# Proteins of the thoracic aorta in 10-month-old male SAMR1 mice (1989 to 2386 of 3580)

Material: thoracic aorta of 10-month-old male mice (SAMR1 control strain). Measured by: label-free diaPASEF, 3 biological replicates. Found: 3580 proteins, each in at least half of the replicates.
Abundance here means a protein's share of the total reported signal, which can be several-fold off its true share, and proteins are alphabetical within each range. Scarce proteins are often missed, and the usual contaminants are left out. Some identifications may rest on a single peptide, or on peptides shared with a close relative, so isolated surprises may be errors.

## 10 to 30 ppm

| Symbol | Protein |
| --- | --- |
| Abat | 4-aminobutyrate aminotransferase, mitochondrial |
| Abce1 | ATP-binding cassette sub-family E member 1 |
| Abi1 | Abl interactor 1 |
| Ablim1 | Actin-binding LIM protein 1 |
| Abr | Active breakpoint cluster region-related protein |
| Acaa1b | 3-ketoacyl-CoA thiolase B, peroxisomal |
| Acbd3 | Golgi resident protein GCP60 |
| Acot7 | Cytosolic acyl coenzyme A thioester hydrolase |
| Acsl5 | Long-chain-fatty-acid--CoA ligase 5 |
| Acss1 | Acetyl-coenzyme A synthetase 2-like, mitochondrial |
| Adam10 | Disintegrin and metalloproteinase domain-containing protein 10 |
| Adhfe1 | Hydroxyacid-oxoacid transhydrogenase, mitochondrial |
| Agk | Acylglycerol kinase, mitochondrial |
| Agpat3 | 1-acyl-sn-glycerol-3-phosphate acyltransferase gamma |
| Ahcyl1 | S-adenosylhomocysteine hydrolase-like protein 1 |
| Akr1b7 | Aldo-keto reductase family 1 member B7 |
| Akr1c6 | Estradiol 17 beta-dehydrogenase 5 |
| Akr7a2 | Aflatoxin B1 aldehyde reductase member 2 |
| Anks1a | Ankyrin repeat and SAM domain-containing protein 1A |
| Ano10 | Anoctamin-10 |
| Apex1 | DNA repair nuclease/redox regulator APEX1 |
| Arhgef1 | Rho guanine nucleotide exchange factor 1 |
| Armc1 | Armadillo repeat-containing protein 1 |
| Art3 | Ecto-ADP-ribosyltransferase 3 |
| Asah1 | Acid ceramidase |
| Asap2 | Arf-GAP with SH3 domain, ANK repeat and PH domain-containing protein 2 |
| Atad1 | Outer mitochondrial transmembrane helix translocase |
| Atg3 | Ubiquitin-like-conjugating enzyme ATG3 |
| Atp6v1c1 | V-type proton ATPase subunit C 1 |
| Atp6v1g1 | V-type proton ATPase subunit G 1 |
| Atp6v1h | V-type proton ATPase subunit H |
| Axl | Tyrosine-protein kinase receptor UFO |
| Bag1 | BAG family molecular chaperone regulator 1 |
| Bag2 | BAG family molecular chaperone regulator 2 |
| Bax | Apoptosis regulator BAX |
| Baz1b | Tyrosine-protein kinase BAZ1B |
| Bckdk | Branched-chain alpha-ketoacid dehydrogenase kinase |
| Bcl2l1 | Bcl-2-like protein 1 |
| Bcl2l13 | Bcl-2-like protein 13 |
| Bin1 | Myc box-dependent-interacting protein 1 |
| Bin2 | Bridging integrator 2 |
| Bola1 | BolA-like protein 1 |
| Brox | BRO1 domain-containing protein BROX |
| Bub3 | Mitotic checkpoint protein BUB3 |
| C1qb | Complement C1q subcomponent subunit B |
| C1qc | Complement C1q subcomponent subunit C |
| C1qtnf5 | Complement C1q tumor necrosis factor-related protein 5 |
| C1ra | Complement C1r-A subcomponent |
| C8b | Complement component C8 beta chain |
| Cacybp | Calcyclin-binding protein |
| Cad | Multifunctional protein CAD |
| Caprin1 | Caprin-1 |
| Casq2 | Calsequestrin-2 |
| Cbr4 | 3-oxoacyl-[acyl-carrier-protein] reductase |
| Cbx3 | Chromobox protein homolog 3 |
| Ccar1 | Cell division cycle and apoptosis regulator protein 1 |
| Ccdc43 | Coiled-coil domain-containing protein 43 |
| Cd109 | CD109 antigen |
| Cd44 | CD44 antigen |
| Cd5l | CD5 antigen-like |
| Cd63 | CD63 antigen |
| Cds2 | Phosphatidate cytidylyltransferase 2 |
| Cdv3 | Protein CDV3 |
| Cept1 | Choline/ethanolaminephosphotransferase 1 |
| Ces1f | Carboxylesterase 1F |
| Ces3a | Carboxylesterase 3A |
| Chchd6 | MICOS complex subunit Mic25 |
| Chd4 | Chromodomain-helicase-DNA-binding protein 4 |
| Chdh | Choline dehydrogenase, mitochondrial |
| Chmp2b | Charged multivesicular body protein 2b |
| Chmp4c | Charged multivesicular body protein 4c |
| Ciapin1 | Anamorsin |
| Cirbp | Cold-inducible RNA-binding protein |
| Clasp2 | CLIP-associating protein 2 |
| Clec10a | C-type lectin domain family 10 member A |
| Cluh | Clustered mitochondria protein homolog |
| Cmpk2 | UMP-CMP kinase 2, mitochondrial |
| Cnp | 2',3'-cyclic-nucleotide 3'-phosphodiesterase |
| Cobll1 | Cordon-bleu protein-like 1 |
| Commd3 | COMM domain-containing protein 3 |
| Cops7a | COP9 signalosome complex subunit 7a |
| Cops8 | COP9 signalosome complex subunit 8 |
| Coq5 | 2-methoxy-6-polyprenyl-1,4-benzoquinol methylase, mitochondrial |
| Coro1a | Coronin-1A |
| Cox17 | Cytochrome c oxidase copper chaperone |
| Cox6a1 | Cytochrome c oxidase subunit 6A1, mitochondrial |
| Cpb2 | Carboxypeptidase B2 |
| Cplx1/Cplx2 | Complexin-1 |
| Cpt1a | Carnitine O-palmitoyltransferase 1, liver isoform |
| Csk | Tyrosine-protein kinase CSK |
| Ctbp1 | C-terminal-binding protein 1 |
| Ctnnb1 | Catenin beta-1 |
| Ctsa | Lysosomal protective protein |
| Cul2 | Cullin-2 |
| Cul3 | Cullin-3 |
| Cyb5r1 | NADH-cytochrome b5 reductase 1 |
| Cyp2d11 | Cytochrome P450 2D11 |
| Cyrib | CYFIP-related Rac1 interactor B |
| Cyth3 | Cytohesin-3 |
| Czib | CXXC motif containing zinc binding protein |
| D2hgdh | D-2-hydroxyglutarate dehydrogenase, mitochondrial |
| Dap | Death-associated protein 1 |
| Ddx19a | ATP-dependent RNA helicase DDX19A |
| Dhrs1 | Dehydrogenase/reductase SDR family member 1 |
| Dhrs7b | Dehydrogenase/reductase SDR family member 7B |
| Diaph1 | Protein diaphanous homolog 1 |
| Diaph2 | Protein diaphanous homolog 2 |
| Dnaja4 | DnaJ homolog subfamily A member 4 |
| Dnajb2 | DnaJ homolog subfamily B member 2 |
| Dnajc11 | DnaJ homolog subfamily C member 11 |
| Dock7 | Dedicator of cytokinesis protein 7 |
| Dpm1 | Dolichol-phosphate mannosyltransferase subunit 1 |
| Drg1 | Developmentally-regulated GTP-binding protein 1 |
| Dsp | Desmoplakin |
| Edc4 | Enhancer of mRNA-decapping protein 4 |
| Efnb2 | Ephrin-B2 |
| Efr3a | Protein EFR3 homolog A |
| Eftud2 | 116 kDa U5 small nuclear ribonucleoprotein component |
| Ehbp1l1 | EH domain-binding protein 1-like protein 1 |
| Eif2b2 | Translation initiation factor eIF2B subunit beta |
| Eif2s2 | Eukaryotic translation initiation factor 2 subunit 2 |
| Eif2s3x | Eukaryotic translation initiation factor 2 subunit 3, X-linked |
| Eif4a3 | Eukaryotic initiation factor 4A-III |
| Eif4e | Eukaryotic translation initiation factor 4E |
| Eif4ebp1 | Eukaryotic translation initiation factor 4E-binding protein 1 |
| Eif4ebp2 | Eukaryotic translation initiation factor 4E-binding protein 2 |
| Emb | Embigin |
| Emc2 | ER membrane protein complex subunit 2 |
| Emc7 | Endoplasmic reticulum membrane protein complex subunit 7 |
| Eps15 | Epidermal growth factor receptor substrate 15 |
| Ero1a | ERO1-like protein alpha |
| Esam | Endothelial cell-selective adhesion molecule |
| Esrp2 | Epithelial splicing regulatory protein 2 |
| Ethe1 | Persulfide dioxygenase ETHE1, mitochondrial |
| Exoc4 | Exocyst complex component 4 |
| F3 | Tissue factor |
| FAM120A | Constitutive coactivator of PPAR-gamma-like protein 1 |
| Fam98b | Protein FAM98B |
| Fdps | Farnesyl pyrophosphate synthase |
| Fgf1 | Fibroblast growth factor 1 |
| Fkbp10 | Peptidyl-prolyl cis-trans isomerase FKBP10 |
| Fkbp2 | Peptidyl-prolyl cis-trans isomerase FKBP2 |
| Fnbp1 | Formin-binding protein 1 |
| Fnta | Protein farnesyltransferase/geranylgeranyltransferase type-1 subunit alpha |
| Fstl1 | Follistatin-related protein 1 |
| Gabarapl1 | Gamma-aminobutyric acid receptor-associated protein-like 1 |
| Galk2 | N-acetylgalactosamine kinase |
| Galnt2 | Polypeptide N-acetylgalactosaminyltransferase 2 |
| Gcn1 | Stalled ribosome sensor GCN1 |
| Ghitm | Growth hormone-inducible transmembrane protein |
| Gimap4 | GTPase IMAP family member 4 |
| Git1 | ARF GTPase-activating protein GIT1 |
| Gk | Glycerol kinase |
| Glipr2 | Golgi-associated plant pathogenesis-related protein 1 |
| Glrx5 | Glutaredoxin-related protein 5, mitochondrial |
| Gmds | GDP-mannose 4,6 dehydratase |
| Gmppa | Mannose-1-phosphate guanylyltransferase regulatory subunit alpha |
| Gmps | GMP synthase [glutamine-hydrolyzing] |
| Gnpda1 | Glucosamine-6-phosphate deaminase 1 |
| Gpt | Alanine aminotransferase 1 |
| Gsk3b | Glycogen synthase kinase-3 beta |
| Gsta4 | Glutathione S-transferase A4 |
| Gstt2 | Glutathione S-transferase theta-2 |
| Gtf2i | General transcription factor II-I |
| H2-Ab1 | H-2 class II histocompatibility antigen, A-Q beta chain |
| H2ac21 | Histone H2A type 2-B |
| Hcfc1 | Host cell factor 1 |
| Hck | Tyrosine-protein kinase HCK |
| Hectd1 | E3 ubiquitin-protein ligase HECTD1 |
| Hexb | Beta-hexosaminidase subunit beta |
| Hint3 | Adenosine 5'-monophosphoramidase HINT3 |
| Hmgn2 | Non-histone chromosomal protein HMG-17 |
| Hmox2 | Heme oxygenase 2 |
| Hnrnpa0 | Heterogeneous nuclear ribonucleoprotein A0 |
| Hnrnpdl | Heterogeneous nuclear ribonucleoprotein D-like |
| Hnrnph2 | Heterogeneous nuclear ribonucleoprotein H2 |
| Hpd | 4-hydroxyphenylpyruvate dioxygenase |
| Hprt1 | Hypoxanthine-guanine phosphoribosyltransferase |
| Hsd17b11 | Estradiol 17-beta-dehydrogenase 11 |
| Hspbp1 | Hsp70-binding protein 1 |
| Icam2 | Intercellular adhesion molecule 2 |
| Igfals | Insulin-like growth factor-binding protein complex acid labile subunit |
| Ilf2 | Interleukin enhancer-binding factor 2 |
| Ilf3 | Interleukin enhancer-binding factor 3 |
| Ilvbl | 2-hydroxyacyl-CoA lyase 2 |
| Inpp5k | Inositol polyphosphate 5-phosphatase K |
| Insr | Insulin receptor |
| Ipo9 | Importin-9 |
| Isoc1 | Isochorismatase domain-containing protein 1 |
| Kcnma1 | Calcium-activated potassium channel subunit alpha-1 |
| Kiaa1671 | Uncharacterized protein KIAA1671 |
| Klc2 | Kinesin light chain 2 |
| Kpna4 | Importin subunit alpha-3 |
| Krt8 | Keratin, type II cytoskeletal 8 |
| Lancl2 | LanC-like protein 2 |
| Lclat1 | Lysocardiolipin acyltransferase 1 |
| Lgalsl | Galectin-related protein |
| Lifr | Leukemia inhibitory factor receptor |
| Lima1 | LIM domain and actin-binding protein 1 |
| Limd1 | LIM domain-containing protein 1 |
| Lpcat3 | Lysophospholipid acyltransferase 5 |
| Lrrc47 | Leucine-rich repeat-containing protein 47 |
| Lrrfip2 | Leucine-rich repeat flightless-interacting protein 2 |
| Lsm6 | U6 snRNA-associated Sm-like protein LSm6 |
| Luc7l2 | Putative RNA-binding protein Luc7-like 2 |
| Man2c1 | Alpha-mannosidase 2C1 |
| Manf | Mesencephalic astrocyte-derived neurotrophic factor |
| Map2k4 | Dual specificity mitogen-activated protein kinase kinase 4 |
| Map2k7 | Dual specificity mitogen-activated protein kinase kinase 7 |
| Map6 | Microtubule-associated protein 6 |
| Mark2 | Serine/threonine-protein kinase MARK2 |
| Mars1 | Methionine--tRNA ligase, cytoplasmic |
| Marveld1 | MARVEL domain-containing protein 1 |
| Mcee | Methylmalonyl-CoA epimerase, mitochondrial |
| Mcfd2 | Multiple coagulation factor deficiency protein 2 homolog |
| Metap2 | Methionine aminopeptidase 2 |
| Mlycd | Malonyl-CoA decarboxylase, mitochondrial |
| Mmrn2 | Multimerin-2 |
| Mprip | Myosin phosphatase Rho-interacting protein |
| Mri1 | Methylthioribose-1-phosphate isomerase |
| Mrpl39 | Large ribosomal subunit protein mL39 |
| Mtch1 | Mitochondrial carrier homolog 1 |
| Myo18a | Unconventional myosin-XVIIIa |
| Myo1e | Unconventional myosin-Ie |
| Nae1 | NEDD8-activating enzyme E1 regulatory subunit |
| Napb | Beta-soluble NSF attachment protein |
| Nat2 | Arylamine N-acetyltransferase 2 |
| Ncln | BOS complex subunit NCLN |
| Nek9 | Serine/threonine-protein kinase Nek9 |
| Ngp | Neutrophilic granule protein |
| Nkx2-2/Nkx2-3 | Homeobox protein Nkx-2.2 |
| Nmt1 | Glycylpeptide N-tetradecanoyltransferase 1 |
| Npepl1 | Probable aminopeptidase NPEPL1 |
| Nploc4 | Nuclear protein localization protein 4 homolog |
| Ntn1 | Netrin-1 |
| Nucb2 | Nucleobindin-2 |
| Nudt16 | U8 snoRNA-decapping enzyme |
| Nudt21 | Cleavage and polyadenylation specificity factor subunit 5 |
| Nudt5 | ADP-sugar pyrophosphatase |
| Opa3 | Optic atrophy 3 protein homolog |
| Oxnad1 | Oxidoreductase NAD-binding domain-containing protein 1 |
| P01843 | Ig lambda-1 chain C region |
| P03976 | Ig kappa chain V-II region 17S29.1 |
| Pam | Peptidyl-glycine alpha-amidating monooxygenase |
| Parp3 | Protein mono-ADP-ribosyltransferase PARP3 |
| Pbdc1 | Protein PBDC1 |
| Pcyox1l | Prenylcysteine oxidase 1-like |
| Pdcl3 | Phosducin-like protein 3 |
| Pdk3 | [Pyruvate dehydrogenase (acetyl-transferring)] kinase isozyme 3, mitochondrial |
| Pdk4 | [Pyruvate dehydrogenase (acetyl-transferring)] kinase isozyme 4, mitochondrial |
| Pdlim2 | PDZ and LIM domain protein 2 |
| Pepd | Xaa-Pro dipeptidase |
| Pfn2 | Profilin-2 |
| Pglyrp2 | N-acetylmuramoyl-L-alanine amidase |
| Phldb1 | Pleckstrin homology-like domain family B member 1 |
| Pi4ka | Phosphatidylinositol 4-kinase alpha |
| Pklr | Pyruvate kinase PKLR |
| Plbd2 | Putative phospholipase B-like 2 |
| Plcb3 | 1-phosphatidylinositol 4,5-bisphosphate phosphodiesterase beta-3 |
| Plek | Pleckstrin |
| Plpp3 | Phospholipid phosphatase 3 |
| Pmpcb | Mitochondrial-processing peptidase subunit beta |
| Pofut2 | GDP-fucose protein O-fucosyltransferase 2 |
| Poglut3 | Protein O-glucosyltransferase 3 |
| Pon2 | Serum paraoxonase/arylesterase 2 |
| Ppfibp1 | Liprin-beta-1 |
| Ppp2r5a | Serine/threonine-protein phosphatase 2A 56 kDa regulatory subunit alpha isoform |
| Ppp4c | Serine/threonine-protein phosphatase 4 catalytic subunit |
| Ppp6r3 | Serine/threonine-protein phosphatase 6 regulatory subunit 3 |
| Preb | Guanine nucleotide-exchange factor SEC12 |
| Prkab1 | 5'-AMP-activated protein kinase subunit beta-1 |
| Prkar2a | cAMP-dependent protein kinase type II-alpha regulatory subunit |
| Prkcd | Protein kinase C delta type |
| Prmt1 | Protein arginine N-methyltransferase 1 |
| Proz | Vitamin K-dependent protein Z |
| Prpf8 | Pre-mRNA-processing-splicing factor 8 |
| Prps2 | Ribose-phosphate pyrophosphokinase 2 |
| Prpsap2 | Phosphoribosyl pyrophosphate synthase-associated protein 2 |
| Ptgfrn | Prostaglandin F2 receptor negative regulator |
| Ptgr1 | Prostaglandin reductase 1 |
| Ptgs1 | Prostaglandin G/H synthase 1 |
| Pts | 6-pyruvoyl tetrahydrobiopterin synthase |
| Purb | Transcriptional regulator protein Pur-beta |
| Pycr2 | Pyrroline-5-carboxylate reductase 2 |
| Q8C0X8 | Sperm motility kinase X |
| Rab22a/Rab31 | Ras-related protein Rab-22A |
| Rab23 | Ras-related protein Rab-23 |
| Rab6a | Ras-related protein Rab-6A |
| Raly | RNA-binding protein Raly |
| Ranbp2 | E3 SUMO-protein ligase RanBP2 |
| Rangap1 | Ran GTPase-activating protein 1 |
| Rap2a | Ras-related protein Rap-2a |
| Rap2c | Ras-related protein Rap-2c |
| Rbfox2/Rbfox1 | RNA binding protein fox-1 homolog 2 |
| Reck | Reversion-inducing cysteine-rich protein with Kazal motifs |
| Rheb | GTP-binding protein Rheb |
| Rmdn1 | Regulator of microtubule dynamics protein 1 |
| Rp2 | Protein XRP2 |
| Rpl10 | Large ribosomal subunit protein uL16 |
| Rpl18a | Large ribosomal subunit protein eL20 |
| Rpl24 | Large ribosomal subunit protein eL24 |
| Rpl32 | Large ribosomal subunit protein eL32 |
| Rprd1b | Regulation of nuclear pre-mRNA domain-containing protein 1B |
| Rps17 | Small ribosomal subunit protein eS17 |
| Rps7 | Small ribosomal subunit protein eS7 |
| Rrad | GTP-binding protein RAD |
| Rragc | Ras-related GTP-binding protein C |
| Rtn4ip1 | NAD(P)H oxidoreductase RTN4IP1, mitochondrial |
| S100a9 | Protein S100-A9 |
| Saa4 | Serum amyloid A-4 protein |
| Sae1 | SUMO-activating enzyme subunit 1 |
| Sardh | Sarcosine dehydrogenase, mitochondrial |
| Scd1 | Acyl-CoA desaturase 1 |
| Sec23ip | SEC23-interacting protein |
| Sec61a1 | Protein transport protein Sec61 subunit alpha isoform 1 |
| Septin10 | Septin-10 |
| Septin5 | Septin-5 |
| Sf3b3 | Splicing factor 3B subunit 3 |
| Sgcg | Gamma-sarcoglycan |
| Sgpl1 | Sphingosine-1-phosphate lyase 1 |
| Sgta | Small glutamine-rich tetratricopeptide repeat-containing protein alpha |
| Sh3glb2 | Endophilin-B2 |
| Sirt2 | NAD-dependent protein deacetylase sirtuin-2 |
| Slc12a4 | Solute carrier family 12 member 4 |
| Slc25a35 | Solute carrier family 25 member 35 |
| Slc25a42 | Mitochondrial coenzyme A transporter SLC25A42 |
| Slc27a1 | Long-chain fatty acid transport protein 1 |
| Smap2 | Stromal membrane-associated protein 2 |
| Smpdl3b | Acid sphingomyelinase-like phosphodiesterase 3b |
| Snap23 | Synaptosomal-associated protein 23 |
| Snrnp200 | U5 small nuclear ribonucleoprotein 200 kDa helicase |
| Snrpb/Snrpn | Small nuclear ribonucleoprotein-associated protein B |
| Snrpd2 | Small nuclear ribonucleoprotein Sm D2 |
| Snx9 | Sorting nexin-9 |
| Spcs3 | Signal peptidase complex subunit 3 |
| Spon1 | Spondin-1 |
| Srl | Sarcalumenin |
| Srprb | Signal recognition particle receptor subunit beta |
| Stam | Signal transducing adapter molecule 1 |
| Stard10 | START domain-containing protein 10 |
| Stk24 | Serine/threonine-protein kinase 24 |
| Strn3 | Striatin-3 |
| Sts | Steryl-sulfatase |
| Tceal5 | Transcription elongation factor A protein-like 5 |
| Tfam | Transcription factor A, mitochondrial |
| Thbd | Thrombomodulin |
| Thop1 | Thimet oligopeptidase |
| Timm22 | Mitochondrial import inner membrane translocase subunit Tim22 |
| Timm9 | Mitochondrial import inner membrane translocase subunit Tim9 |
| Tjp1 | Tight junction protein 1 |
| Tln2 | Talin-2 |
| Tm4sf1 | Transmembrane 4 L6 family member 1 |
| Tm9sf3 | Transmembrane 9 superfamily member 3 |
| Tmem126a | Transmembrane protein 126A |
| Tmem14c | Transmembrane protein 14C |
| Tmem205 | Transmembrane protein 205 |
| Tnni3 | Troponin I, cardiac muscle |
| Tnpo1 | Transportin-1 |
| Tollip | Toll-interacting protein |
| Tomm22 | Mitochondrial import receptor subunit TOM22 homolog |
| Top2b | DNA topoisomerase 2-beta |
| Tra2b | Transformer-2 protein homolog beta |
| Treml1 | Trem-like transcript 1 protein |
| Trip6 | Thyroid receptor-interacting protein 6 |
| Tspan8 | Tetraspanin-8 |
| Tubb2b | Tubulin beta-2B chain |
| Tubg1/Tubg2 | Tubulin gamma-1 chain |
| Txnrd2 | Thioredoxin reductase 2, mitochondrial |
| Ubqln2 | Ubiquilin-2 |
| Ubr4 | E3 ubiquitin-protein ligase UBR4 |
| Ubr5 | E3 ubiquitin-protein ligase UBR5 |
| Uchl5 | Ubiquitin carboxyl-terminal hydrolase isozyme L5 |
| Ufc1 | Ubiquitin-fold modifier-conjugating enzyme 1 |
| Ufl1 | E3 UFM1-protein ligase 1 |
| Ugt1a6 | UDP-glucuronosyltransferase 1A6 |
| Uox | Uricase |
| Upf1 | Regulator of nonsense transcripts 1 |
| Vps26b | Vacuolar protein sorting-associated protein 26B |
| Vps28 | Vacuolar protein sorting-associated protein 28 homolog |
| Wasf2 | Actin-binding protein WASF2 |
| Wdfy1 | WD repeat and FYVE domain-containing protein 1 |
| Wnk1 | Serine/threonine-protein kinase WNK1 |
| Xirp1 | Xin actin-binding repeat-containing protein 1 |
| Ybx1 | Y-box-binding protein 1 |
| Yipf4 | Protein YIPF4 |
| Yipf5 | Protein YIPF5 |
| Zmpste24 | CAAX prenyl protease 1 homolog |

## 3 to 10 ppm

| Gene name | Protein name |
| --- | --- |
| Acacb | Acetyl-CoA carboxylase 2 |
| Adissp | Adipose-secreted signaling protein |
| Cbx1 | Chromobox protein homolog 1 |
| M6pr | Cation-dependent mannose-6-phosphate receptor |
| Prrc1 | Protein PRRC1 |
| Rab27a | Ras-related protein Rab-27A |
| Rae1 | mRNA export factor |
| Shroom3 | Protein Shroom3 |
| Slk | STE20-like serine/threonine-protein kinase |
| Timm23 | Mitochondrial import inner membrane translocase subunit Tim23 |
| Ube2h | Ubiquitin-conjugating enzyme E2 H |